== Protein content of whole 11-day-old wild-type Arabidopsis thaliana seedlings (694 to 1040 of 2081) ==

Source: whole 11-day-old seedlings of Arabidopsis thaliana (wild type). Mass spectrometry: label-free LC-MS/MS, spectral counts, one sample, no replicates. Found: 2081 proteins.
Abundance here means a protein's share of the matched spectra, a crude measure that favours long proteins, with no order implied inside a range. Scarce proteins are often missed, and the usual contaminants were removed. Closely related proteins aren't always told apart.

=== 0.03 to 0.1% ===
  ABC transporter F family member 1 (ABCF1)
  ATP-citrate synthase alpha chain protein 3 (ACLA-3)
  ACT domain-containing protein ACR11 (ACR11)
  Adenylate kinase 3 (ADK2)
  Aspartyl protease AED3 (AED3)
  Alpha-galactosidase 3 (AGAL3)
  ATPase 1, plasma membrane-type (AHA1)
  Aldo-keto reductase family 4 member C8 (AKR4C8)
  Alanine--tRNA ligase (ALATS)
  Delta-1-pyrroline-5-carboxylate dehydrogenase 12A1, mitochondrial (ALDH12A1)
  Aldehyde dehydrogenase family 3 member F1 (ALDH3F1)
  Thiol protease aleurain (ALEU)
  Acetolactate synthase, chloroplastic (ALS)
  Acid phosphatase (AN1_LOCUS19716)
  Rubredoxin family protein (AN1_LOCUS22495)
  Peptidase S9 prolyl oligopeptidase catalytic domain-containing protein (AN1_LOCUS23800)
  tryptophan synthase (AN1_LOCUS24011)
  Uncharacterized protein (AN1_LOCUS24596)
  Aminopeptidase M1 (APM1)
  ATP sulfurylase 2 (APS2)
  Adenine phosphoribosyltransferase 1, chloroplastic (APT1)
  Arginase 2, chloroplastic/mitochondrial (ARGAH2)
  Large ribosomal subunit protein uL3y (ARP2)
  Alpha-L-arabinofuranosidase 1 (ASD1)
  Thioredoxin M1, chloroplastic (At1g03680)
  Lactoylglutathione lyase (At1g08110)
  Translation initiation factor IF-2, chloroplastic (At1g17220)
  3-oxoacyl-[acyl-carrier-protein] reductase, chloroplastic (At1g24360)
  Peptidyl-prolyl cis-trans isomerase (At1g26550)
  Serpin-ZX (At1g47710)
  Putative DNA-binding protein At1g48610 (At1g48610)
  UPF0603 protein At1g54780, chloroplastic (At1g54780)
  Phosphoglycerate kinase 2, chloroplastic (At1g56190)
  Probable fructokinase-6, chloroplastic (At1g66430)
  Probable lactoylglutathione lyase, chloroplastic (At1g67280)
  Probable phosphoglucomutase, cytoplasmic 2 (At1g70730)
  N-lysine methyltransferase (At1g78150)
  NADH dehydrogenase [ubiquinone] iron-sulfur protein 8-A, mitochondrial (At1g79010)
  Clathrin light chain 1 (At2g20760)
  Histone H2B.3 (At2g28720)
  Pathogenesis-related thaumatin superfamily protein (At2g28790)
  Uncharacterized protein At2g34460, chloroplastic (At2g34460)
  Thioredoxin O1, mitochondrial (At2g35010)
  Eukaryotic translation initiation factor 2 subunit alpha homolog (At2g40290)
  Expressed protein (At2g44640)
  Universal stress protein A-like protein (At3g01520)
  Probable NADH dehydrogenase [ubiquinone] 1 alpha subcomplex subunit 12 (At3g03100)
  AT3G11930 protein (At3g11930)
  Malate dehydrogenase 2, mitochondrial (At3g15020)
  Thioredoxin M4, chloroplastic (At3g15360)
  Serine-threonine kinase receptor-associated protein (At3g15610)
  MATH domain-containing protein (At3g20370)
  Leucine-rich repeat (LRR) family protein (At3g20820)
  Nascent polypeptide-associated complex subunit alpha-like protein 2 (At3g49470)
  Uncharacterized protein At3g61260 (At3g61260)
  NADH dehydrogenase [ubiquinone] flavoprotein 2, mitochondrial (At4g02580)
  Uncharacterized protein At4g09040 (At4g09040)
  3-hydroxyisobutyryl-CoA hydrolase-like protein 3, mitochondrial (At4g13360)
  Glutathione S-transferase family protein (At4g19880)
  Phosphorylase superfamily protein (At4g28940)
  Tropinone reductase homolog At5g06060 (At5g06060)
  Succinate--CoA ligase [ADP-forming] subunit alpha-1, mitochondrial (At5g08300)
  NADH dehydrogenase [ubiquinone] iron-sulfur protein 7, mitochondrial (At5g11770)
  Elongation factor 1-beta 1 (At5g12110)
  Probable alpha-mannosidase At5g13980 (At5g13980)
  AT5G14540 protein (At5g14540)
  Isocitrate dehydrogenase [NADP], chloroplastic/mitochondrial (At5g14590)
  At5g19440 (At5g19440)
  At5g45170 (At5g45170)
  Dihydrolipoyllysine-residue succinyltransferase component of 2-oxoglutarate dehydrogenase complex 1, mitochondrial (At5g55070)
  (thale cress) hypothetical protein (AT9943_LOCUS11343)
  (thale cress) hypothetical protein (AT9943_LOCUS12110)
  (thale cress) hypothetical protein (AT9943_LOCUS16861)
  (thale cress) hypothetical protein (AT9943_LOCUS1748)
  (thale cress) hypothetical protein (AT9943_LOCUS17952)
  Maltase (AT9943_LOCUS18913)
  COP9 signalosome complex subunit 3 (AT9943_LOCUS19111)
  (thale cress) hypothetical protein (AT9943_LOCUS3214)
  Eukaryotic translation initiation factor 3 subunit J (AT9943_LOCUS4741)
  Protein-lysine N-methyltransferase AT9943_LOCUS4789 (AT9943_LOCUS4789)
  Delta-aminolevulinic acid dehydratase (AT9943_LOCUS5078)
  (thale cress) hypothetical protein (AT9943_LOCUS7317)
  (thale cress) hypothetical protein (AT9943_LOCUS7455)
  (thale cress) hypothetical protein (AT9943_LOCUS7852)
  (thale cress) hypothetical protein (AT9943_LOCUS9372)
  ATP synthase subunit delta, chloroplastic (ATPD)
  Glycerol-3-phosphate acyltransferase, chloroplastic (ATS1)
  (thale cress) hypothetical protein (AXX17_At1g17890)
  (thale cress) hypothetical protein (AXX17_At1g22490)
  HON5 (AXX17_At1g42740)
  Photosystem II 5 kDa protein, chloroplastic (AXX17_At1g45600)
  PTAC17 (AXX17_At1g75330)
  RRM domain-containing protein (AXX17_At2g31980)
  (thale cress) hypothetical protein (AXX17_At3g07450)
  GBF-interacting protein 1 N-terminal domain-containing protein (AXX17_At3g07660)
  Peptidase A1 domain-containing protein (AXX17_At3g46910)
  (thale cress) hypothetical protein (AXX17_At3g48390)
  (S)-ureidoglycine aminohydrolase cupin domain-containing protein (AXX17_At4g11540)
  ACHT2 (AXX17_At4g34050)
  (thale cress) hypothetical protein (AXX17_At4g34060)
  Pyruvate kinase (AXX17_At5g55530)
  glucose-6-phosphate 1-epimerase (AXX17_At5g66480)
  Branched-chain-amino-acid aminotransferase 3, chloroplastic (BCAT3)
  AT3g56130/F18O21_90 (BLP3)
  Mitochondrial carnitine/acylcarnitine carrier-like protein (BOU)
  Probable beta-D-xylosidase 6 (BXL6)
  GrpE protein homolog (C24_LOCUS3506)
  Carbamoyl phosphate synthase small chain, chloroplastic (CARA)
  Cathepsin B-like protease 3 (CATHB3)
  NADH--cytochrome b5 reductase 1 (CBR1)
  CBS domain-containing protein CBSX2, chloroplastic (CBSX2)
  Caffeoyl-CoA O-methyltransferase 1 (CCOAOMT1)
  Cytidine deaminase 1 (CDA1)
  Chloroplast envelope quinone oxidoreductase homolog (CEQORH)
  NADH dehydrogenase [ubiquinone] 1 beta subcomplex subunit 9 (CIB22)
  Clathrin light chain 2 (CLC2)
  Chaperone protein ClpC2, chloroplastic (CLPC2)
  ATP-dependent Clp protease proteolytic subunit 4, chloroplastic (CLPP4)
  ATP-dependent Clp protease proteolytic subunit 5, chloroplastic (CLPP5)
  ATP-dependent Clp protease proteolytic subunit-related protein 1, chloroplastic (CLPR1)
  ATP-dependent Clp protease proteolytic subunit-related protein 2, chloroplastic (CLPR2)
  ATP-dependent Clp protease ATP-binding subunit CLPT1, chloroplastic (CLPT1)
  Cystine lyase CORI3 (CORI3)
  Cytochrome c oxidase subunit 5b-1, mitochondrial (COX5B-1)
  Calvin cycle protein CP12-1, chloroplastic (CP12-1)
  Calvin cycle protein CP12-2, chloroplastic (CP12-2)
  10 kDa chaperonin, mitochondrial (CPN10)
  Cold shock protein 1 (CSP1)
  Beta-fructofuranosidase, insoluble isoenzyme CWINV1 (CWINV1)
  Cytochrome c1 2, heme protein, mitochondrial (CYC1-2)
  Cyclase-like protein 1 (CYCLASE1)
  Peptidyl-prolyl cis-trans isomerase CYP20-1 (CYP20-1)
  Trans-cinnamate 4-monooxygenase (CYP73A5)
  Cytochrome B5 isoform D (CYTB5-D)
  4-hydroxy-tetrahydrodipicolinate reductase 1, chloroplastic (DAPB1)
  Diaminopimelate epimerase, chloroplastic (DAPF)
  Protein decapping 5 (DCP5)
  Protease Do-like 1, chloroplastic (DEGP1)
  Dihydroxy-acid dehydratase, chloroplastic (DHAD)
  3-dehydroquinate synthase, chloroplastic (DHQS)
  Phragmoplastin DRP1C (DRP1C)
  DNA damage-repair/toleration protein DRT102 (DRT102)
  NAD(P)-binding Rossmann-fold superfamily protein (EMB2799)
  Obg-like ATPase 1 (ENGD-2)
  Enolase 1, chloroplastic (ENO1)
  Protein EARLY-RESPONSIVE TO DEHYDRATION 7, chloroplastic (ERD7)
  Eukaryotic peptide chain release factor subunit 1-2 (ERF1-2)
  Furry (F13G24.260)
  F19P19.12 protein (F19P19.12)
  Stearoyl-[acyl-carrier-protein] 9-desaturase 7, chloroplastic (FAB2)
  Signal recognition particle subunit SRP54, chloroplastic (FFC)
  Peptidyl-prolyl cis-trans isomerase FKBP15-1 (FKBP15-1)
  Peptidyl-prolyl cis-trans isomerase FKBP16-3, chloroplastic (FKBP16-3)
  F9L1.8 protein (FNRL)
  Bifunctional protein FolD 4, chloroplastic (FOLD4)
  NAD(P)H dehydrogenase (quinone) FQR1 (FQR1)
  Ferredoxin-thioredoxin reductase catalytic chain, chloroplastic (FTRC)
  Cell division protein FtsZ homolog 1, chloroplastic (FTSZ1)
  Glutamate decarboxylase 1 (GAD1)
  Glutamyl-tRNA(Gln) amidotransferase subunit B, chloroplastic/mitochondrial (GATB)
  Glycine cleavage system H protein 3, mitochondrial (GDH3)
  Guanosine nucleotide diphosphate dissociation inhibitor 1 (GDI1)
  Glutamine synthetase cytosolic isozyme 1-1 (GLN1-1)
  Glutamine synthetase cytosolic isozyme 1-3 (GLN1-3)
  Glycolate oxidase 2 (GLO2)
  Hydroxyacylglutathione hydrolase cytoplasmic (GLX2-2)
  D-glycerate 3-kinase, chloroplastic (GLYK)
  Glyoxylate/succinic semialdehyde reductase 1 (GLYR1)
  Glyoxylate/succinic semialdehyde reductase 2, chloroplastic (GLYR2)
  Phospholipid hydroperoxide glutathione peroxidase 1, chloroplastic (GPX1)
  14-3-3-like protein GF14 omega (GRF2)
  14-3-3-like protein GF14 mu (GRF9)
  Glutathione S-transferase F10 (GSTF10)
  Glutathione S-transferase F7 (GSTF7)
  Glutathione S-transferase U13 (GSTU13)
  Glutathione S-transferase U5 (GSTU5)
  Protein HIGH CHLOROPHYLL FLUORESCENCE PHENOTYPE 244, chloroplastic (HCF244)
  Adenylylsulfatase HINT1 (HINT1)
  Histidinol dehydrogenase, chloroplastic (HISN8)
  Protein HEAT INTOLERANT 4 (HIT4)
  Chloroplastic import inner membrane translocase subunit HP30-1 (HP30-1)
  Stress-response A/B barrel domain-containing protein HS1 (HS1)
  Pyruvate dehydrogenase E1 component subunit alpha-2, mitochondrial (IAR4)
  Isocitrate dehydrogenase [NAD] regulatory subunit 1, mitochondrial (IDH1)
  Translation initiation factor IF3-2, chloroplastic (IF3-2)
  Indole-3-glycerol phosphate synthase, chloroplastic (IGPS)
  Importin subunit alpha-1 (IMPA1)
  Isopentenyl-diphosphate Delta-isomerase I, chloroplastic (IPP1)
  Inositol-3-phosphate synthase isozyme 1 (IPS1)
  Alba DNA/RNA-binding protein (IRP5)
  Jacalin-related lectin 5 (JAL5)
  Probable voltage-gated potassium channel subunit beta (KAB1)
  Kunitz trypsin inhibitor 4 (KTI4)
  Kunitz trypsin inhibitor 5 (KTI5)
  Photosystem I chlorophyll a/b-binding protein 2, chloroplastic (LHCA2)
  Photosystem I chlorophyll a/b-binding protein 3-1, chloroplastic (LHCA3)
  Chlorophyll a-b binding protein 3, chloroplastic (LHCB3)
  Light-regulated protein 1, chloroplastic (LIR1)
  Non-specific lipid transfer protein GPI-anchored 1 (LTPG1)
  Thioredoxin family protein (MED24.18)
  Peroxisomal fatty acid beta-oxidation multifunctional protein MFP2 (MFP2)
  Metal-dependent protein hydrolase (MJC20.7)
  Plant invertase/pectin methylesterase inhibitor superfamily protein (MMI9.18)
  Multiple organellar RNA editing factor 8, chloroplastic/mitochondrial (MORF8)
  WD-40 repeat-containing protein MSI4 (MSI4)
  Peptide methionine sulfoxide reductase B2, chloroplastic (MSRB2)
  Methylenetetrahydrofolate reductase (NADH) 2 (MTHFR2)
  Nuclear transport factor 2 (NTF2) family protein (MUK11.15)
  GDP-mannose 4,6 dehydratase 2 (MUR1)
  NADH dehydrogenase [ubiquinone] iron-sulfur protein 2 (NAD7)
  NADH dehydrogenase [ubiquinone] iron-sulfur protein 3 (NAD9)
  Nucleosome assembly protein 1;2 (NAP1;2)
  NAD(P)H-quinone oxidoreductase subunit S, chloroplastic (ndhS)
  Cysteine desulfurase, mitochondrial (NIFS1)
  Omega-amidase, chloroplastic (NLP3)
  Bifunctional dTDP-4-dehydrorhamnose 3,5-epimerase/dTDP-4-dehydrorhamnose reductase (NRS/ER)
  Thiohydroximate-O-sulfate sulfur/sulfate-lyase (nitrile-forming) NSP5 (NSP5)
  NADPH-dependent thioredoxin reductase 3 (NTRC)
  Outer envelope pore protein 24B, chloroplastic (OEP24B)
  Light-harvesting complex-like protein OHP2, chloroplastic (OHP2)
  Dolichyl-diphosphooligosaccharide--protein glycosyltransferase 48 kDa subunit (OST48)
  Ornithine transcarbamylase, chloroplastic (OTC)
  Co-chaperone protein p23-1 (P23-1)
  Prolyl 4-hydroxylase 2 (P4H2)
  Proteasome subunit alpha type-6-B (PAA2)
  Proteasome subunit alpha type-1-A (PAF1)
  Probable plastid-lipid-associated protein 2, chloroplastic (PAP2)
  Probable plastid-lipid-associated protein 8, chloroplastic (PAP8)
  Patellin-3 (PATL3)
  Proteasome subunit beta type-5-A (PBE1)
  Phosphoenolpyruvate carboxykinase (ATP) 1 (PCK1)
  Peptide deformylase 1B, chloroplastic/mitochondrial (PDF1B)
  Protein disulfide isomerase-like 1-6 (PDIL1-6)
  Protein disulfide-isomerase 2-3 (PDIL2-3)
  Pyridoxal 5'-phosphate synthase subunit PDX1.3 (PDX13)
  Peroxidase 23 (PER23)
  Peroxidase 27 (PER27)
  Peroxidase 3 (PER3)
  Peroxidase 39 (PER39)
  Peroxidase 69 (PER69)
  Prefoldin subunit 2 (PFD2)
  Glucose-6-phosphate isomerase 1, chloroplastic (PGI1)
  Glucose-6-phosphate isomerase, cytosolic (PGIC)
  Polygalacturonase inhibitor 1 (PGIP1)
  Phototropin-1 (PHOT1)
  Alpha-glucan phosphorylase 1 (PHS1)
  Alpha-glucan phosphorylase 2, cytosolic (PHS2)
  Peptidyl-prolyl cis-trans isomerase Pin1 (PIN1)
  Aquaporin PIP1-2 (PIP1-2)
  PLAT domain-containing protein 2 (PLAT2)
  Pectinesterase/pectinesterase inhibitor 18 (PME18)
  Polyribonucleotide nucleotidyltransferase 1, chloroplastic (PNP1)
  Phosphoenolpyruvate carboxylase 2 (PPC2)
  Protoporphyrinogen oxidase 2, chloroplastic/mitochondrial (PPOX2)
  Profilin-1 (PRF1)
  Photosystem I reaction center subunit IV B, chloroplastic (PSAE2)
  Photosystem I reaction center subunit VI-2, chloroplastic (PSAH2)
  Photosystem I reaction center subunit XI, chloroplastic (PSAL)
  Photosystem II 22 kDa protein, chloroplastic (PSBS)
  Photosystem II 5 kDa protein, chloroplastic (PSBT)
  Probable glucan 1,3-alpha-glucosidase (PSL5)
  Small ribosomal subunit protein cS22 (PSRP2)
  Mitochondrial uncoupling protein 1 (PUMP1)
  Transcription factor Pur-alpha 1 (PURA1)
  Aspartate carbamoyltransferase, chloroplastic (PYRB)
  Cytochrome b-c1 complex subunit 7-1, mitochondrial (QCR7-1)
  Ras-related protein RABA1c (RABA1C)
  Ras-related protein RABG3a (RABG3A)
  Small ribosomal subunit protein RACK1x (RACK1C)
  Ubiquitin receptor RAD23c (RAD23C)
  Ubiquitin receptor RAD23d (RAD23D)
  Rubisco accumulation factor 1.1, chloroplastic (RAF1.1)
  Ran-binding protein 1 homolog a (RANBP1A)
  Ran-binding protein 1 homolog c (RANBP1C)
  RAN GTPase-activating protein 1 (RANGAP1)
  Polyadenylate-binding protein RBP45A (RBP45A)
  Polyadenylate-binding protein RBP45B (RBP45B)
  Probable cysteine protease RD21B (RD21B)
  Ferredoxin--NADP reductase, root isozyme 2, chloroplastic (RFNR2)
  Reactive Intermediate Deaminase A, chloroplastic (RIDA)
  MD-2-related lipid-recognition protein ROSY1 (ROSY1)
  Large ribosomal subunit protein uL10c (RPL10)
  Large ribosomal subunit protein uL11c (RPL11)
  Large ribosomal subunit protein uL5z (RPL11A)
  Large ribosomal subunit protein uL13z (RPL13AA)
  Large ribosomal subunit protein uL13y (RPL13AB)
  Large ribosomal subunit protein eL15z (RPL15A)
  Large ribosomal subunit protein eL18x (RPL18C)
  Large ribosomal subunit protein uL24c (RPL24)
  Large ribosomal subunit protein uL24z (RPL26A)
  Large ribosomal subunit protein eL30y (RPL30B)
  Large ribosomal subunit protein bL31c (RPL31)
  Large ribosomal subunit protein eL33y (RPL35AC)
  Large ribosomal subunit protein eL38z/eL38y (RPL38A)
  Large ribosomal subunit protein uL4z (RPL4A)
  Large ribosomal subunit protein eL6y (RPL6B)
  26S proteasome non-ATPase regulatory subunit 4 homolog (RPN10)
  26S proteasome non-ATPase regulatory subunit 14 homolog (RPN11)
  26S proteasome non-ATPase regulatory subunit 8 homolog A (RPN12A)
  26S proteasome non-ATPase regulatory subunit 2 homolog A (RPN1A)
  Dolichyl-diphosphooligosaccharide--protein glycosyltransferase subunit 2 (RPN2)
  26S proteasome non-ATPase regulatory subunit 1 homolog A (RPN2A)
  Large ribosomal subunit protein P2z (RPP2A)
  Small ribosomal subunit protein eS12y (RPS12C)
  Small ribosomal subunit protein uS15c (rps15)
  Small ribosomal subunit protein uS19u (RPS15A)
  Small ribosomal subunit protein uS8z/uS8w (RPS15AA)
  Small ribosomal subunit protein bS16cy (RPS16-1)
  Small ribosomal subunit protein uS2c (rps2)
  Small ribosomal subunit protein eS26y (RPS26A)
  Small ribosomal subunit protein uS4c (rps4)
  Small ribosomal subunit protein uS5c (rps5)
  Small ribosomal subunit protein uS7cz/uS7cy (rps7-A)
  Small ribosomal subunit protein uS8c (rps8)
  Subtilisin-like protease SBT1.7 (SBT1.7)
  Succinate dehydrogenase subunit 5, mitochondrial (SDH5)
  Protein transport protein SEC13 homolog B (SEC13B)
  S-formylglutathione hydrolase (SFGH)
  Protein SGT1 homolog B (SGT1B)
  Sulfite oxidase (SOX)
  Probable sucrose-phosphatase 2 (SPP2)
  Nucleoid-associated protein At2g24020, chloroplastic (STIC2)
  Thiosulfate sulfurtransferase 16, chloroplastic (STR16)
  SufE-like protein 1, chloroplastic/mitochondrial (SUFE1)
  Small ubiquitin-related modifier 2 (SUMO2)
  S-alkyl-thiohydroximate lyase SUR1 (SUR1)
  Synaptotagmin-1 (SYT1)
  Molybdenum cofactor sulfurase family protein (T19K24.17)
  Threonine--tRNA ligase, mitochondrial 1 (THRRS)
  Protein TIC 22, chloroplastic (TIC22)
  Protein TIC 55, chloroplastic (TIC55)
  Eukaryotic translation initiation factor 3 subunit E (TIF3E1)
  Eukaryotic translation initiation factor 3 subunit F (TIF3F1)
  Eukaryotic translation initiation factor 3 subunit H (TIF3H1)
  Temperature-induced lipocalin-1 (TIL)
  Tryptophan synthase beta chain 1, chloroplastic (TSB1)
  Ubiquitin-activating enzyme E1 1 (UBA1)
  Ubiquitin-conjugating enzyme E2 variant 1D (UEV1D)
  Bifunctional UDP-glucose 4-epimerase and UDP-xylose 4-epimerase 1 (UGE1)
  UTP--glucose-1-phosphate uridylyltransferase 1 (UGP1)
  Ultraviolet-B receptor UVR8 (UVR8)
  UDP-glucuronic acid decarboxylase 4 (UXS4/UXS2)
  Mitochondrial outer membrane protein porin 4 (VDAC4)
  Violaxanthin de-epoxidase, chloroplastic (VDE1)
  V-type proton ATPase subunit H (VHA-H)
  2-methyl-6-phytyl-1,4-hydroquinone methyltransferase, chloroplastic (VTE3)
  Acetylornithine aminotransferase, chloroplastic/mitochondrial (WIN1)